Coa4, Cytochrome c oxidase assembly factor 4 homolog, Rattus norvegicus

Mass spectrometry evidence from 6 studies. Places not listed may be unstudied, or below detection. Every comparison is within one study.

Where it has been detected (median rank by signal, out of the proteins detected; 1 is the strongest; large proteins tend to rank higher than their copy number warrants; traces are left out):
  kidney tubules: #950 of 5900 (1 study)
  glomerulus: #980 of 6200 (1 study)
  PC12 cells: #1800 of 3900 (1 study)
  kidney: #2400 of 6500 (2 studies, 2100 to 2700)
  cardiomyocytes: #2800 of 4000 (1 study)
  bone marrow mesenchymal stromal cells: #4400 of 7300 (1 study)

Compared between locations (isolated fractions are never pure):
  lung vs kidney, in Rattus norvegicus: 3x lower (n=4)
  testis vs kidney, in Rattus norvegicus: 2.8x lower (n=4)